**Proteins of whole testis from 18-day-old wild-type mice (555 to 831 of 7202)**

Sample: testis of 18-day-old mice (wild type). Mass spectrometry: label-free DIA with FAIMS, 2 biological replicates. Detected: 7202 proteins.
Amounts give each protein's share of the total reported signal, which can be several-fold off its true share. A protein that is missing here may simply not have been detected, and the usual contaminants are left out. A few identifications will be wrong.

gene_name	accession	name	share (%)
Hnrnpdl	Q9Z130	Heterogeneous nuclear ribonucleoprotein D-like	0.031
Nop56	Q9D6Z1	Nucleolar protein 56	0.031
Kat6a	Q8BZ21	Histone acetyltransferase KAT6A	0.031
Pygm	Q9WUB3	Glycogen phosphorylase, muscle form	0.031
Pfkl	P12382	ATP-dependent 6-phosphofructokinase, liver type	0.031
Rhoa	Q9QUI0	Transforming protein RhoA	0.031
Mtarc2	Q922Q1	Mitochondrial amidoxime reducing component 2	0.031
Nutf2	P61971	Nuclear transport factor 2	0.031
Ddah2	Q99LD8	Putative hydrolase DDAH2	0.031
Psmc2	P46471	26S proteasome regulatory subunit 7	0.031
Sec22b	O08547	Vesicle-trafficking protein SEC22b	0.031
Gstm5	P48774	Glutathione S-transferase Mu 5	0.031
Sae1	Q9R1T2	SUMO-activating enzyme subunit 1	0.031
Psma3	O70435	Proteasome subunit alpha type-3	0.031
Nmt2	O70311	Glycylpeptide N-tetradecanoyltransferase 2	0.031
Syap1	Q9D5V6	Synapse-associated protein 1	0.031
Hnrnpul2	Q00PI9	Heterogeneous nuclear ribonucleoprotein U-like protein 2	0.031
Col1a2	Q01149	Collagen alpha-2(I) chain	0.03
Atox1	O08997	Copper transport protein ATOX1	0.03
Qars1	Q8BML9	Glutamine--tRNA ligase	0.03
Mcm6	P97311	DNA replication licensing factor MCM6	0.03
Efhd2	Q9D8Y0	EF-hand domain-containing protein D2	0.03
Dlat	Q8BMF4	Dihydrolipoyllysine-residue acetyltransferase component of pyruvate dehydrogenase complex, mitochondrial	0.03
Rtcb	Q99LF4	RNA-splicing ligase RtcB homolog	0.03
Selenbp1	P17563	Methanethiol oxidase	0.03
Arcn1	Q5XJY5	Coatomer subunit delta	0.03
Anp32e	P97822	Acidic leucine-rich nuclear phosphoprotein 32 family member E	0.03
Tm9sf5	A2AFI6	Transmembrane 9 superfamily member	0.03
Rps27l	Q6ZWY3	Small ribosomal subunit protein eS27-like	0.03
Arhgdia	Q99PT1	Rho GDP-dissociation inhibitor 1	0.03
Fkbp1a	P26883	Peptidyl-prolyl cis-trans isomerase FKBP1A	0.03
Akr1c13	Q8VC28	Aldo-keto reductase family 1 member C13	0.03
Bag6	Q9Z1R2	Large proline-rich protein BAG6	0.03
Mlec	Q6ZQI3	Malectin	0.03
Enoph1	Q8BGB7	Enolase-phosphatase E1	0.03
Septin7	O55131	Septin-7	0.03
Dnajb11	Q99KV1	DnaJ homolog subfamily B member 11	0.03
Psmc1	P62192	26S proteasome regulatory subunit 4	0.03
Lrrc47	Q505F5	Leucine-rich repeat-containing protein 47	0.03
Trap1	Q9CQN1	Heat shock protein 75 kDa, mitochondrial	0.03
Mcm2	P97310	DNA replication licensing factor MCM2	0.03
Slc7a5	Q9Z127	Large neutral amino acids transporter small subunit 1	0.03
Htatsf1	Q8BGC0	17S U2 SnRNP complex component HTATSF1	0.029
Stt3a	P46978	Dolichyl-diphosphooligosaccharide--protein glycosyltransferase subunit STT3A	0.029
Pdcd5	P56812	Programmed cell death protein 5	0.029
Alyref	O08583	THO complex subunit 4	0.029
Ppp1ca	P62137	Serine/threonine-protein phosphatase PP1-alpha catalytic subunit	0.029
Skp1	Q9WTX5	S-phase kinase-associated protein 1	0.029
Ptgr1	Q91YR9	Prostaglandin reductase 1	0.029
Myl9	Q9CQ19	Myosin regulatory light polypeptide 9	0.029
Septin9	Q80UG5	Septin-9	0.029
C3	P01027	Complement C3	0.029
Bzw1	Q9CQC6	eIF5-mimic protein 2	0.029
Kars1	Q99MN1	Lysine--tRNA ligase	0.029
Psmd13	Q9WVJ2	26S proteasome non-ATPase regulatory subunit 13	0.029
Asns	Q61024	Asparagine synthetase [glutamine-hydrolyzing]	0.029
Anxa11	P97384	Annexin A11	0.029
Gmfb	Q9CQI3	Glia maturation factor beta	0.029
Eif5	P59325	Eukaryotic translation initiation factor 5	0.029
Immt	Q8CAQ8	MICOS complex subunit Mic60	0.029
Nipsnap2	O55126	Protein NipSnap homolog 2	0.029
Get3	O54984	ATPase GET3	0.029
Prmt1	Q9JIF0	Protein arginine N-methyltransferase 1	0.028
Iars1	Q8BU30	Isoleucine--tRNA ligase, cytoplasmic	0.028
Gm2a	Q60648	Ganglioside GM2 activator	0.028
Psmb5	O55234	Proteasome subunit beta type-5	0.028
Hdlbp	Q8VDJ3	Vigilin	0.028
Ube2i	P63280	SUMO-conjugating enzyme UBC9	0.028
Klc2	O88448	Kinesin light chain 2	0.028
Dnaja2	Q9QYJ0	DnaJ homolog subfamily A member 2	0.028
Grpel1	Q99LP6	GrpE protein homolog 1, mitochondrial	0.028
Uqcrh	P99028	Cytochrome b-c1 complex subunit 6, mitochondrial	0.028
Txndc5	Q91W90	Thioredoxin domain-containing protein 5	0.028
Mcm7	Q61881	DNA replication licensing factor MCM7	0.028
Cct5	P80316	T-complex protein 1 subunit epsilon	0.028
Mtpn	P62774	Myotrophin	0.028
Ppid	Q9CR16	Peptidyl-prolyl cis-trans isomerase D	0.028
Srsf9	Q9D0B0	Serine/arginine-rich splicing factor 9	0.028
Me2	Q99KE1	NAD-dependent malic enzyme, mitochondrial	0.028
Pacc1	Q9D771	Proton-activated chloride channel	0.028
Ddx21	Q9JIK5	Nucleolar RNA helicase 2	0.028
Esd	Q9R0P3	S-formylglutathione hydrolase	0.028
Snx3	O70492	Sorting nexin-3	0.028
Eif2s3y	Q9Z0N2	Eukaryotic translation initiation factor 2 subunit 3, Y-linked	0.028
Kpna2	P52293	Importin subunit alpha-1	0.027
Glud1	P26443	Glutamate dehydrogenase 1, mitochondrial	0.027
Safb2	Q80YR5	Scaffold attachment factor B2	0.027
Snd1	Q78PY7	Staphylococcal nuclease domain-containing protein 1	0.027
Aldh1b1	Q9CZS1	Aldehyde dehydrogenase X, mitochondrial	0.027
Rars1	Q9D0I9	Arginine--tRNA ligase, cytoplasmic	0.027
Canx	P35564	Calnexin	0.027
Sf3b2	Q3UJB0	Splicing factor 3B subunit 2	0.027
Tpt1	P63028	Translationally-controlled tumor protein	0.027
Gcn1	E9PVA8	Stalled ribosome sensor GCN1	0.027
Hdac2	P70288	Histone deacetylase 2	0.027
Eif3a	P23116	Eukaryotic translation initiation factor 3 subunit A	0.027
Uba6	Q8C7R4	Ubiquitin-like modifier-activating enzyme 6	0.027
Hk2	O08528	Hexokinase-2	0.027
Capzb	P47757	F-actin-capping protein subunit beta	0.027
Fkbp2	P45878	Peptidyl-prolyl cis-trans isomerase FKBP2	0.027
Skic8	Q9ERF3	Superkiller complex protein 8	0.027
Psmb3	Q9R1P1	Proteasome subunit beta type-3	0.027
Acat2	Q8CAY6	Acetyl-CoA acetyltransferase, cytosolic	0.027
Kif5c	P28738	Kinesin heavy chain isoform 5C	0.027
Surf4	Q64310	Surfeit locus protein 4	0.027
Ak2	Q9WTP6	Adenylate kinase 2, mitochondrial	0.026
Supt6h	Q62383	Transcription elongation factor SPT6	0.026
Psmd12	Q9D8W5	26S proteasome non-ATPase regulatory subunit 12	0.026
Lars1	Q8BMJ2	Leucine--tRNA ligase, cytoplasmic	0.026
Snrpa1	P57784	U2 small nuclear ribonucleoprotein A'	0.026
Rab14	Q91V41	Ras-related protein Rab-14	0.026
Khdrbs1	Q60749	KH domain-containing, RNA-binding, signal transduction-associated protein 1	0.026
Gatm	Q9D964	Glycine amidinotransferase, mitochondrial	0.026
Eci2	Q9WUR2	Enoyl-CoA delta isomerase 2	0.026
Plec	Q9QXS1	Plectin	0.026
Faf2	Q3TDN2	FAS-associated factor 2	0.026
Mapk8	Q91Y86	Mitogen-activated protein kinase 8	0.026
Myef2	Q8C854	Myelin expression factor 2	0.026
Hacd3	Q8K2C9	Very-long-chain (3R)-3-hydroxyacyl-CoA dehydratase 3	0.026
Cyfip1	Q7TMB8	Cytoplasmic FMR1-interacting protein 1	0.026
Ddx23	D3Z0M9	RNA helicase	0.026
Ctps1	P70698	CTP synthase 1	0.026
Pcca	Q91ZA3	Propionyl-CoA carboxylase alpha chain, mitochondrial	0.026
Cox6c	Q9CPQ1	Cytochrome c oxidase subunit 6C	0.026
Cyc1	Q9D0M3	Cytochrome c1, heme protein, mitochondrial	0.026
Clta	O08585	Clathrin light chain A	0.026
Sf3a1	Q8K4Z5	Splicing factor 3A subunit 1	0.026
Q91V76	Q91V76	Ester hydrolase C11orf54 homolog	0.026
Lmnb2	P21619	Lamin-B2	0.026
Ap1b1	O35643	AP-1 complex subunit beta-1	0.026
Srsf6	Q3TWW8	Serine/arginine-rich splicing factor 6	0.026
Dek	Q7TNV0	Protein DEK	0.026
Uqcr10	Q8R1I1	Cytochrome b-c1 complex subunit 9	0.026
Rpl13a	P19253	Large ribosomal subunit protein uL13	0.026
Csnk2b	P67871	Casein kinase II subunit beta	0.025
Rpl36a	P83882	Large ribosomal subunit protein eL42	0.025
Serpinh1	P19324	Serpin H1	0.025
Ecpas	Q6PDI5	Proteasome adapter and scaffold protein ECM29	0.025
Slc44a2	Q8BY89	Choline transporter-like protein 2	0.025
Rala	P63321	Ras-related protein Ral-A	0.025
H1-0	P10922	Histone H1.0	0.025
Ndufs2	Q91WD5	NADH dehydrogenase [ubiquinone] iron-sulfur protein 2, mitochondrial	0.025
Rps5	P97461	Small ribosomal subunit protein uS7	0.025
Psme2	P97372	Proteasome activator complex subunit 2	0.025
Ola1	Q9CZ30	Obg-like ATPase 1	0.025
Eif3i	Q9QZD9	Eukaryotic translation initiation factor 3 subunit I	0.025
Myo1c	Q9WTI7	Unconventional myosin-Ic	0.025
Mcm3	P25206	DNA replication licensing factor MCM3	0.025
Lta4h	P24527	Leukotriene A-4 hydrolase	0.025
Psmc5	P62196	26S proteasome regulatory subunit 8	0.025
Usp7	Q6A4J8	Ubiquitin carboxyl-terminal hydrolase 7	0.025
Etfdh	Q921G7	Electron transfer flavoprotein-ubiquinone oxidoreductase, mitochondrial	0.025
Tex30	Q3TUU5	Testis-expressed protein 30	0.025
Eprs1	Q8CGC7	Bifunctional glutamate/proline--tRNA ligase	0.025
Ykt6	Q9CQW1	Synaptobrevin homolog YKT6	0.025
Copg2	Q9QXK3	Coatomer subunit gamma-2	0.025
Nap1l4	Q78ZA7	Nucleosome assembly protein 1-like 4	0.025
Eif3f	Q9DCH4	Eukaryotic translation initiation factor 3 subunit F	0.025
Wdr1	O88342	WD repeat-containing protein 1	0.025
Usp9y	F8VPU6	Ubiquitin carboxyl-terminal hydrolase 9Y	0.024
Arl3	Q9WUL7	ADP-ribosylation factor-like protein 3	0.024
Gca	Q8VC88	Grancalcin	0.024
Cpt2	P52825	Carnitine O-palmitoyltransferase 2, mitochondrial	0.024
Sh3bgrl	Q9JJU8	Adapter Sh3bgrl	0.024
Hnrnpf	Q9Z2X1	Heterogeneous nuclear ribonucleoprotein F	0.024
Lsm8	Q6ZWM4	U6 snRNA-associated Sm-like protein LSm8	0.024
Acaca	Q5SWU9	Acetyl-CoA carboxylase 1	0.024
Rrm1	P07742	Ribonucleoside-diphosphate reductase large subunit	0.024
Parp1	P11103	Poly [ADP-ribose] polymerase 1	0.024
Etf1	Q8BWY3	Eukaryotic peptide chain release factor subunit 1	0.024
Pbdc1	Q9D0B6	Protein PBDC1	0.024
Acadvl	P50544	Very long-chain specific acyl-CoA dehydrogenase, mitochondrial	0.024
Pdxdc1	Q99K01	Pyridoxal-dependent decarboxylase domain-containing protein 1	0.024
Psme3	P61290	Proteasome activator complex subunit 3	0.024
Paics	Q9DCL9	Bifunctional phosphoribosylaminoimidazole carboxylase/phosphoribosylaminoimidazole succinocarboxamide synthetase	0.024
Ap2m1	P84091	AP-2 complex subunit mu	0.024
Rad23b	P54728	UV excision repair protein RAD23 homolog B	0.024
Npepps	Q11011	Puromycin-sensitive aminopeptidase	0.024
Ivd	Q9JHI5	Isovaleryl-CoA dehydrogenase, mitochondrial	0.024
Glod4	Q9CPV4	Glyoxalase domain-containing protein 4	0.024
Mtrex	Q9CZU3	Exosome RNA helicase MTR4	0.024
Tmed9	Q99KF1	Transmembrane emp24 domain-containing protein 9	0.024
Erh	P84089	Enhancer of rudimentary homolog	0.024
Rpl38	Q9JJI8	Large ribosomal subunit protein eL38	0.024
Slc25a11	Q9CR62	Mitochondrial 2-oxoglutarate/malate carrier protein	0.024
Sf3a3	Q9D554	Splicing factor 3A subunit 3	0.024
Srsf5	O35326	Serine/arginine-rich splicing factor 5	0.024
RTRAF	Q9CQE8	RNA transcription, translation and transport factor protein	0.024
Snrnp70	Q62376	U1 small nuclear ribonucleoprotein 70 kDa	0.023
Rps14	P62264	Small ribosomal subunit protein uS11	0.023
Decr1	Q9CQ62	2,4-dienoyl-CoA reductase [(3E)-enoyl-CoA-producing], mitochondrial	0.023
Cstb	Q62426	Cystatin-B	0.023
Glg1	Q61543	Golgi apparatus protein 1	0.023
Shmt1	P50431	Serine hydroxymethyltransferase, cytosolic	0.023
Uba1y	P31254	Ubiquitin-like modifier-activating enzyme 1 Y	0.023
Pdcd6ip	Q9WU78	Programmed cell death 6-interacting protein	0.023
Cul4b	A2A432	Cullin-4B	0.023
Tgm2	P21981	Protein-glutamine gamma-glutamyltransferase 2	0.023
Nnt	Q61941	NAD(P) transhydrogenase, mitochondrial	0.023
Prelp	Q9JK53	Prolargin	0.023
Psmd3	P14685	26S proteasome non-ATPase regulatory subunit 3	0.023
Arpc5l	Q9D898	Actin-related protein 2/3 complex subunit 5-like protein	0.023
Metap1	Q8BP48	Methionine aminopeptidase 1	0.023
Gnai2	P08752	Guanine nucleotide-binding protein G(i) subunit alpha-2	0.023
Myh10	Q61879	Myosin-10	0.023
Hnrnpul1	Q8VDM6	Heterogeneous nuclear ribonucleoprotein U-like protein 1	0.023
Dynlrb1	P62627	Dynein light chain roadblock-type 1	0.023
Pdcd6	P12815	Programmed cell death protein 6	0.023
Eif3e	P60229	Eukaryotic translation initiation factor 3 subunit E	0.023
Ndufs3	Q9DCT2	NADH dehydrogenase [ubiquinone] iron-sulfur protein 3, mitochondrial	0.023
Nploc4	P60670	Nuclear protein localization protein 4 homolog	0.023
Eif4g1	Q6NZJ6	Eukaryotic translation initiation factor 4 gamma 1	0.023
Tfg	Q9Z1A1	TFG protein	0.023
Nono	Q99K48	Non-POU domain-containing octamer-binding protein	0.023
Cst12	Q9DAN8	Cystatin-12	0.023
Rpl34	Q9D1R9	Large ribosomal subunit protein eL34	0.023
Psmd4	O35226	26S proteasome non-ATPase regulatory subunit 4	0.023
Rpl19	P84099	Large ribosomal subunit protein eL19	0.023
Mapk3	Q63844	Mitogen-activated protein kinase 3	0.023
Arpc3	Q9JM76	Actin-related protein 2/3 complex subunit 3	0.023
Dhrs7	Q9CXR1	Dehydrogenase/reductase SDR family member 7	0.023
Lsm4	Q9QXA5	U6 snRNA-associated Sm-like protein LSm4	0.022
Vapb	Q9QY76	Vesicle-associated membrane protein-associated protein B	0.022
Add1	Q9QYC0	Alpha-adducin	0.022
Snu13	Q9D0T1	NHP2-like protein 1	0.022
Acsf2	Q8VCW8	Medium-chain acyl-CoA ligase ACSF2, mitochondrial	0.022
Dnajc3	Q91YW3	DnaJ homolog subfamily C member 3	0.022
Ckap5	A2AGT5	Cytoskeleton-associated protein 5	0.022
Dpp3	Q99KK7	Dipeptidyl peptidase 3	0.022
Lsm2	O35900	U6 snRNA-associated Sm-like protein LSm2	0.022
Cpq	Q9WVJ3	Carboxypeptidase Q	0.022
Psap	Q61207	Prosaposin	0.022
Eif3b	Q8JZQ9	Eukaryotic translation initiation factor 3 subunit B	0.022
Cnot1	Q6ZQ08	CCR4-NOT transcription complex subunit 1	0.022
Ruvbl1	P60122	RuvB-like 1	0.022
Ssrp1	Q08943	FACT complex subunit SSRP1	0.022
Gpx1	P11352	Glutathione peroxidase 1	0.022
Pfdn2	O70591	Prefoldin subunit 2	0.022
Sf3b1	Q99NB9	Splicing factor 3B subunit 1	0.022
Eif4b	Q8BGD9	Eukaryotic translation initiation factor 4B	0.022
Rab22a	P35285	Ras-related protein Rab-22A	0.022
Mtch2	Q791V5	Mitochondrial carrier homolog 2	0.022
Atad3a	Q925I1	ATPase family AAA domain-containing protein 3A	0.022
Serpina1c	Q00896	Alpha-1-antitrypsin 1-3	0.022
Tpd52l2	Q9CYZ2	Tumor protein D54	0.022
Scp2	P32020	Sterol carrier protein 2	0.022
Rbm3	O89086	RNA-binding protein 3	0.022
Pld3	O35405	5'-3' exonuclease PLD3	0.022
Ncstn	P57716	Nicastrin	0.022
Pgm1	Q9D0F9	Phosphoglucomutase-1	0.022
Pfn2	Q9JJV2	Profilin-2	0.022
Otub1	Q7TQI3	Ubiquitin thioesterase OTUB1	0.022
Rpl21	O09167	Large ribosomal subunit protein eL21	0.022
Lap3	Q9CPY7	Cytosol aminopeptidase	0.022
Hspg2	Q05793	Basement membrane-specific heparan sulfate proteoglycan core protein	0.022
Itgb1	P09055	Integrin beta-1	0.022
Dnaja1	P63037	DnaJ homolog subfamily A member 1	0.022
Eif3g	Q9Z1D1	Eukaryotic translation initiation factor 3 subunit G	0.022
Cdc5l	Q6A068	Cell division cycle 5-like protein	0.022
Psmb1	O09061	Proteasome subunit beta type-1	0.022
Atp5pd	Q9DCX2	ATP synthase peripheral stalk subunit d, mitochondrial	0.022
Mcm4	P49717	DNA replication licensing factor MCM4	0.022
Aco1	P28271	Cytoplasmic aconitate hydratase	0.022
Idh3g	P70404	Isocitrate dehydrogenase [NAD] subunit gamma 1, mitochondrial	0.022
Usp9x	P70398	Ubiquitin carboxyl-terminal hydrolase 9X	0.022
Ppih	Q9D868	Peptidyl-prolyl cis-trans isomerase H	0.022
Pgrmc2	Q80UU9	Membrane-associated progesterone receptor component 2	0.022
Cox7a2	P48771	Cytochrome c oxidase subunit 7A2, mitochondrial	0.022
Calm1/Calm2/Calm3	P0DP26	Calmodulin-1	0.021
Ndufa8	Q9DCJ5	NADH dehydrogenase [ubiquinone] 1 alpha subcomplex subunit 8	0.021
Arhgap1	Q5FWK3	Rho GTPase-activating protein 1	0.021
Tmem109	Q3UBX0	Voltage-gated monoatomic cation channel TMEM109	0.021
Usp14	Q9JMA1	Ubiquitin carboxyl-terminal hydrolase 14	0.021
Clu	Q06890	Clusterin	0.021
Adsl	P54822	Adenylosuccinate lyase	0.021
Cyb5r1	Q9DB73	NADH-cytochrome b5 reductase 1	0.021
Eps15	P42567	Epidermal growth factor receptor substrate 15	0.021